Title: GMPR2 (GMP reductase), Equus caballus [A0A5F5PLT3]

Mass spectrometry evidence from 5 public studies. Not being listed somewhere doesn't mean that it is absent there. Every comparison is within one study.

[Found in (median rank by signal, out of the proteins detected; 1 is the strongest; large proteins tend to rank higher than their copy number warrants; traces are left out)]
- myofibroblasts [no. 1000 of 3200 (1 study)]
- articular cartilage [no. 1300 of 3000 (1 study)]
- left ventricle [no. 1600 of 2700 (1 study)]
- right atrium [no. 1700 of 3000 (1 study)]
- left atrium [no. 1700 of 2800 (2 studies, 1500 to 1800)]
- superficial digital flexor tendon [no. 3100 of 4600 (1 study)]